Protein content of uninfected human SNU-C5 colorectal cancer cells (1 to 234 of 7959)

SNU-C5 is a human colorectal cancer cell line used here as a model of intestinal epithelial cells. These cells served as the uninfected, unprimed baseline in a study of how enteropathogenic Escherichia coli (EPEC) kills gut epithelial cells. The cells were grown in culture, lysed whole and analysed by tandem mass tag proteomics.

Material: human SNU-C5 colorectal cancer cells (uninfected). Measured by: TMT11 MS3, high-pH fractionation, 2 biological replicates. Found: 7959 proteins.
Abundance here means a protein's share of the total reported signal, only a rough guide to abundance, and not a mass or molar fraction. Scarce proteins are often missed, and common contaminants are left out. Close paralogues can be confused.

AHNAK, Neuroblast differentiation-associated protein AHNAK [Q09666]	1.2%
PLEC, Plectin [Q15149]	0.73%
FLNA, Filamin-A [P21333]	0.6%
KRT8, Keratin, type II cytoskeletal 8 [P05787]	0.5%
MYH9, Myosin-9 [P35579]	0.42%
FLNB, Filamin-B [O75369]	0.42%
KRT18, Keratin, type I cytoskeletal 18 [P05783]	0.4%
GAPDH, Glyceraldehyde-3-phosphate dehydrogenase [P04406]	0.37%
SPTAN1, Spectrin alpha chain, non-erythrocytic 1 [Q13813]	0.31%
DSP, Desmoplakin [P15924]	0.3%
EEF2, Elongation factor 2 [P13639]	0.29%
PKM, Pyruvate kinase PKM [P14618]	0.27%
MYOF, Myoferlin [Q9NZM1]	0.27%
HSPA8, Heat shock cognate 71 kDa protein [P11142]	0.26%
PRKDC, DNA-dependent protein kinase catalytic subunit [P78527]	0.26%
DYNC1H1, Cytoplasmic dynein 1 heavy chain 1 [Q14204]	0.25%
LMNA, Prelamin-A/C [P02545]	0.23%
MKI67, Proliferation marker protein Ki-67 [P46013]	0.23%
SPTBN1, Spectrin beta chain, non-erythrocytic 1 [Q01082]	0.23%
HSPD1, 60 kDa heat shock protein, mitochondrial [P10809]	0.22%
FASN, Fatty acid synthase [P49327]	0.22%
NCL, Nucleolin [P19338]	0.21%
ENO1, Alpha-enolase [P06733]	0.2%
SNRNP200, U5 small nuclear ribonucleoprotein 200 kDa helicase [O75643]	0.2%
AHNAK2, Protein AHNAK2 [Q8IVF2]	0.2%
EEF1A1, Elongation factor 1-alpha 1 [P68104]	0.19%
HSPA5, Endoplasmic reticulum chaperone BiP [P11021]	0.19%
P4HB, Protein disulfide-isomerase [P07237]	0.18%
PRPF8, Pre-mRNA-processing-splicing factor 8 [Q6P2Q9]	0.18%
HSPA9, Stress-70 protein, mitochondrial [P38646]	0.18%
GCN1, Stalled ribosome sensor GCN1 [Q92616]	0.17%
ACTN4, Alpha-actinin-4 [O43707]	0.17%
TPR, Nucleoprotein TPR [P12270]	0.17%
IQGAP1, Ras GTPase-activating-like protein IQGAP1 [P46940]	0.17%
TLN1, Talin-1 [Q9Y490]	0.17%
RRBP1, Ribosome-binding protein 1 [Q9P2E9]	0.16%
HNRNPU, Heterogeneous nuclear ribonucleoprotein U [Q00839]	0.16%
HSP90B1, Endoplasmin [P14625]	0.16%
LRPPRC, Leucine-rich PPR motif-containing protein, mitochondrial [P42704]	0.16%
EZR, Ezrin [P15311]	0.15%
DDX21, Nucleolar RNA helicase 2 [Q9NR30]	0.15%
STIP1, Stress-induced-phosphoprotein 1 [P31948]	0.15%
EPRS1, Bifunctional glutamate/proline--tRNA ligase [P07814]	0.15%
HSP90AB1, Heat shock protein HSP 90-beta [P08238]	0.14%
PFN1, Profilin-1 [P07737]	0.14%
LDHB, L-lactate dehydrogenase B chain [P07195]	0.14%
MACF1, Microtubule-actin cross-linking factor 1, isoforms 1/2/3/4/5 [Q9UPN3]	0.14%
KRT7, Keratin, type II cytoskeletal 7 [P08729]	0.14%
VCL, Vinculin [P18206]	0.14%
H4C1, Histone H4 [P62805]	0.14%
HSPA4, Heat shock 70 kDa protein 4 [P34932]	0.14%
CLTC, Clathrin heavy chain 1 [Q00610]	0.14%
TPI1, Triosephosphate isomerase [P60174]	0.13%
COPA, Coatomer subunit alpha [P53621]	0.13%
PARP1, Poly [ADP-ribose] polymerase 1 [P09874]	0.13%
PDIA3, Protein disulfide-isomerase A3 [P30101]	0.13%
CCT5, T-complex protein 1 subunit epsilon [P48643]	0.13%
ITGB4, Integrin beta-4 [P16144]	0.13%
MAP4, Microtubule-associated protein 4 [P27816]	0.13%
XRCC6, X-ray repair cross-complementing protein 6 [P12956]	0.12%
HSP90AA1, Heat shock protein HSP 90-alpha [P07900]	0.12%
DHX9, ATP-dependent RNA helicase A [Q08211]	0.12%
EEF1G, Elongation factor 1-gamma [P26641]	0.12%
KTN1, Kinectin [Q86UP2]	0.12%
HNRNPM, Heterogeneous nuclear ribonucleoprotein M [P52272]	0.12%
CCT8, T-complex protein 1 subunit theta [P50990]	0.12%
EIF3A, Eukaryotic translation initiation factor 3 subunit A [Q14152]	0.12%
NPM1, Nucleophosmin [P06748]	0.12%
SMC3, Structural maintenance of chromosomes protein 3 [Q9UQE7]	0.12%
PGK1, Phosphoglycerate kinase 1 [P00558]	0.12%
TCOF1, Treacle protein [Q13428]	0.12%
PPL, Periplakin [O60437]	0.11%
PDCD6IP, Programmed cell death 6-interacting protein [Q8WUM4]	0.11%
PDIA4, Protein disulfide-isomerase A4 [P13667]	0.11%
PPIA, Peptidyl-prolyl cis-trans isomerase A [P62937]	0.11%
CKAP5, Cytoskeleton-associated protein 5 [Q14008]	0.11%
ANXA2, Annexin A2 [P07355]	0.11%
UBA1, Ubiquitin-like modifier-activating enzyme 1 [P22314]	0.11%
IARS1, Isoleucine--tRNA ligase, cytoplasmic [P41252]	0.11%
HDLBP, Vigilin [Q00341]	0.11%
SMC1A, Structural maintenance of chromosomes protein 1A [Q14683]	0.11%
KRT19, Keratin, type I cytoskeletal 19 [P08727]	0.11%
RPL7, Large ribosomal subunit protein uL30 [P18124]	0.11%
LDHA, L-lactate dehydrogenase A chain [P00338]	0.11%
ATP5F1A, ATP synthase F(1) complex subunit alpha, mitochondrial [P25705]	0.11%
KIF5B, Kinesin-1 heavy chain [P33176]	0.11%
MTHFD1, C-1-tetrahydrofolate synthase, cytoplasmic [P11586]	0.11%
PRDX1, Peroxiredoxin-1 [Q06830]	0.1%
GTF2I, General transcription factor II-I [P78347]	0.099%
XRCC5, X-ray repair cross-complementing protein 5 [P13010]	0.099%
CSE1L, Exportin-2 [P55060]	0.098%
SMC2, Structural maintenance of chromosomes protein 2 [O95347]	0.097%
EIF5B, Eukaryotic translation initiation factor 5B [O60841]	0.097%
TOP1, DNA topoisomerase 1 [P11387]	0.097%
ACTB, Actin, cytoplasmic 1 [P60709]	0.096%
YWHAZ, 14-3-3 protein zeta/delta [P63104]	0.094%
ACLY, ATP-citrate synthase [P53396]	0.094%
VCP, Transitional endoplasmic reticulum ATPase [P55072]	0.094%
IPO5, Importin-5 [O00410]	0.093%
NUDC, Nuclear migration protein nudC [Q9Y266]	0.092%
CCT3, T-complex protein 1 subunit gamma [P49368]	0.091%
RANBP2, E3 SUMO-protein ligase RanBP2 [P49792]	0.091%
HSPE1, 10 kDa heat shock protein, mitochondrial [P61604]	0.091%
CAND1, Cullin-associated NEDD8-dissociated protein 1 [Q86VP6]	0.09%
PSMD1, 26S proteasome non-ATPase regulatory subunit 1 [Q99460]	0.09%
YARS1, Tyrosine--tRNA ligase, cytoplasmic [P54577]	0.09%
LARS1, Leucine--tRNA ligase, cytoplasmic [Q9P2J5]	0.09%
SND1, Staphylococcal nuclease domain-containing protein 1 [Q7KZF4]	0.089%
ACTN1, Alpha-actinin-1 [P12814]	0.089%
CTTN, Src substrate cortactin [Q14247]	0.088%
UBR4, E3 ubiquitin-protein ligase UBR4 [Q5T4S7]	0.088%
ATP1A1, Sodium/potassium-transporting ATPase subunit alpha-1 [P05023]	0.088%
GART, Trifunctional purine biosynthetic protein adenosine-3 [P22102]	0.088%
AKAP12, A-kinase anchor protein 12 [Q02952]	0.087%
RPL3, Large ribosomal subunit protein uL3 [P39023]	0.087%
SF3B1, Splicing factor 3B subunit 1 [O75533]	0.087%
GARS1, Glycine--tRNA ligase [P41250]	0.087%
NOLC1, Nucleolar and coiled-body phosphoprotein 1 [Q14978]	0.087%
CFL1, Cofilin-1 [P23528]	0.087%
XPO1, Exportin-1 [O14980]	0.086%
COPB1, Coatomer subunit beta [P53618]	0.086%
H1-5, Histone H1.5 [P16401]	0.086%
WDR1, WD repeat-containing protein 1 [O75083]	0.086%
TOP2A, DNA topoisomerase 2-alpha [P11388]	0.085%
RPL7A, Large ribosomal subunit protein eL8 [P62424]	0.085%
VARS1, Valine--tRNA ligase [P26640]	0.085%
AHCY, Adenosylhomocysteinase [P23526]	0.085%
HNRNPK, Heterogeneous nuclear ribonucleoprotein K [P61978]	0.085%
TKT, Transketolase [P29401]	0.085%
CTNNA1, Catenin alpha-1 [P35221]	0.084%
ITGA6, Integrin alpha-6 [P23229]	0.084%
NUMA1, Nuclear mitotic apparatus protein 1 [Q14980]	0.083%
SF3B2, Splicing factor 3B subunit 2 [Q13435]	0.083%
RPS3, Small ribosomal subunit protein uS3 [P23396]	0.082%
CTSD, Cathepsin D [P07339]	0.081%
TUFM, Elongation factor Tu, mitochondrial [P49411]	0.081%
PCNA, Proliferating cell nuclear antigen [P12004]	0.08%
SMC4, Structural maintenance of chromosomes protein 4 [Q9NTJ3]	0.08%
DDX46, Probable ATP-dependent RNA helicase DDX46 [Q7L014]	0.08%
DDX1, ATP-dependent RNA helicase DDX1 [Q92499]	0.08%
DARS1, Aspartate--tRNA ligase, cytoplasmic [P14868]	0.08%
CHD4, Chromodomain-helicase-DNA-binding protein 4 [Q14839]	0.08%
GSTP1, Glutathione S-transferase P [P09211]	0.079%
ATP2A2, Sarcoplasmic/endoplasmic reticulum calcium ATPase 2 [P16615]	0.079%
ANLN, Anillin [Q9NQW6]	0.079%
HYOU1, Hypoxia up-regulated protein 1 [Q9Y4L1]	0.079%
CCT7, T-complex protein 1 subunit eta [Q99832]	0.079%
MDH2, Malate dehydrogenase, mitochondrial [P40926]	0.079%
EIF4G1, Eukaryotic translation initiation factor 4 gamma 1 [Q04637]	0.078%
TJP1, Tight junction protein 1 [Q07157]	0.078%
PSAP, Prosaposin [P07602]	0.078%
RPS10, Small ribosomal subunit protein eS10 [P46783]	0.078%
PPIB, Peptidyl-prolyl cis-trans isomerase B [P23284]	0.078%
CAP1, Adenylyl cyclase-associated protein 1 [Q01518]	0.078%
ITPR3, Inositol 1,4,5-trisphosphate-gated calcium channel ITPR3 [Q14573]	0.078%
DIAPH1, Protein diaphanous homolog 1 [O60610]	0.078%
CANX, Calnexin [P27824]	0.078%
CCT2, T-complex protein 1 subunit beta [P78371]	0.078%
RPS2, Small ribosomal subunit protein uS5 [P15880]	0.078%
PA2G4, Proliferation-associated protein 2G4 [Q9UQ80]	0.077%
UBA6, Ubiquitin-like modifier-activating enzyme 6 [A0AVT1]	0.077%
ALDOA, Fructose-bisphosphate aldolase A [P04075]	0.077%
SERBP1, SERPINE1 mRNA-binding protein 1 [Q8NC51]	0.077%
LASP1, LIM and SH3 domain protein 1 [Q14847]	0.077%
DHX15, ATP-dependent RNA helicase DHX15 [O43143]	0.077%
PDCD11, Protein RRP5 homolog [Q14690]	0.077%
EIF3L, Eukaryotic translation initiation factor 3 subunit L [Q9Y262]	0.077%
DDB1, DNA damage-binding protein 1 [Q16531]	0.077%
HNRNPA2B1, Heterogeneous nuclear ribonucleoproteins A2/B1 [P22626]	0.076%
HUWE1, E3 ubiquitin-protein ligase HUWE1 [Q7Z6Z7]	0.076%
BCAP31, B-cell receptor-associated protein 31 [P51572]	0.076%
ACO2, Aconitate hydratase, mitochondrial [Q99798]	0.076%
AARS1, Alanine--tRNA ligase, cytoplasmic [P49588]	0.076%
USP7, Ubiquitin carboxyl-terminal hydrolase 7 [Q93009]	0.076%
NPEPPS, Puromycin-sensitive aminopeptidase [P55786]	0.076%
TALDO1, Transaldolase [P37837]	0.076%
TARS1, Threonine--tRNA ligase 1, cytoplasmic [P26639]	0.075%
SLK, STE20-like serine/threonine-protein kinase [Q9H2G2]	0.075%
COPB2, Coatomer subunit beta' [P35606]	0.075%
SSB, Lupus La protein [P05455]	0.075%
TXN, Thioredoxin [P10599]	0.074%
ALDH1A3, Retinaldehyde dehydrogenase 3 [P47895]	0.074%
FKBP4, Peptidyl-prolyl cis-trans isomerase FKBP4 [Q02790]	0.074%
LMNB1, Lamin-B1 [P20700]	0.074%
ANXA1, Annexin A1 [P04083]	0.074%
CALR, Calreticulin [P27797]	0.074%
NONO, Non-POU domain-containing octamer-binding protein [Q15233]	0.074%
PSMD2, 26S proteasome non-ATPase regulatory subunit 2 [Q13200]	0.074%
RPL4, Large ribosomal subunit protein uL4 [P36578]	0.074%
NSUN2, RNA cytosine C(5)-methyltransferase NSUN2 [Q08J23]	0.074%
FLII, Protein flightless-1 homolog [Q13045]	0.074%
TGM2, Protein-glutamine gamma-glutamyltransferase 2 [P21980]	0.074%
ADAR, Double-stranded RNA-specific adenosine deaminase [P55265]	0.073%
MCM3, DNA replication licensing factor MCM3 [P25205]	0.073%
PRRC2C, Protein PRRC2C [Q9Y520]	0.073%
GFPT1, Glutamine--fructose-6-phosphate aminotransferase [isomerizing] 1 [Q06210]	0.073%
MCM6, DNA replication licensing factor MCM6 [Q14566]	0.073%
SUPT16H, FACT complex subunit SPT16 [Q9Y5B9]	0.073%
TCP1, T-complex protein 1 subunit alpha [P17987]	0.073%
ATIC, Bifunctional purine biosynthesis protein ATIC [P31939]	0.073%
EEA1, Early endosome antigen 1 [Q15075]	0.073%
TRIM28, Transcription intermediary factor 1-beta [Q13263]	0.073%
RPS3A, Small ribosomal subunit protein eS1 [P61247]	0.073%
OGDH, 2-oxoglutarate dehydrogenase complex component E1 [Q02218]	0.072%
ILF3, Interleukin enhancer-binding factor 3 [Q12906]	0.072%
RSL1D1, Ribosomal L1 domain-containing protein 1 [O76021]	0.072%
MCM4, DNA replication licensing factor MCM4 [P33991]	0.072%
KHSRP, Far upstream element-binding protein 2 [Q92945]	0.072%
SF3B3, Splicing factor 3B subunit 3 [Q15393]	0.072%
EIF3B, Eukaryotic translation initiation factor 3 subunit B [P55884]	0.071%
SFPQ, Splicing factor, proline- and glutamine-rich [P23246]	0.071%
TPX2, Targeting protein for Xklp2 [Q9ULW0]	0.071%
RPL10A, Large ribosomal subunit protein uL1 [P62906]	0.071%
CAD, Multifunctional protein CAD [P27708]	0.071%
NASP, Nuclear autoantigenic sperm protein [P49321]	0.071%
DDX5, Probable ATP-dependent RNA helicase DDX5 [P17844]	0.071%
MYBBP1A, Myb-binding protein 1A [Q9BQG0]	0.07%
LRBA, Lipopolysaccharide-responsive and beige-like anchor protein [P50851]	0.07%
NUP93, Nuclear pore complex protein Nup93 [Q8N1F7]	0.07%
SYNCRIP, Heterogeneous nuclear ribonucleoprotein Q [O60506]	0.07%
TPP2, Tripeptidyl-peptidase 2 [P29144]	0.069%
RPL23A, Large ribosomal subunit protein uL23 [P62750]	0.069%
SERPINB5, Serpin B5 [P36952]	0.069%
RPL6, Large ribosomal subunit protein eL6 [Q02878]	0.069%
RPLP0, Large ribosomal subunit protein uL10 [P05388]	0.068%
CCT4, T-complex protein 1 subunit delta [P50991]	0.068%
ITGB1, Integrin beta-1 [P05556]	0.068%
NUP205, Nuclear pore complex protein Nup205 [Q92621]	0.068%
EIF4G2, Eukaryotic translation initiation factor 4 gamma 2 [P78344]	0.068%
ATP5F1B, ATP synthase F(1) complex subunit beta, mitochondrial [P06576]	0.068%
TFRC, Transferrin receptor protein 1 [P02786]	0.068%
NOP2, 28S rRNA (cytosine(4447)-C(5))-methyltransferase [P46087]	0.068%
NAA15, N-alpha-acetyltransferase 15, NatA auxiliary subunit [Q9BXJ9]	0.068%
SEPTIN9, Septin-9 [Q9UHD8]	0.068%

Large cytoskeletal and scaffold proteins such as AHNAK, plectin, filamins and non-muscle myosin-9 lead the list, together with keratins 8, 18 and 7, which are typical of simple glandular epithelia. Desmoplakin and myoferlin also rank high, alongside glycolytic enzymes, chaperones and the proliferation marker Ki-67, as expected for a dividing epithelial cancer line.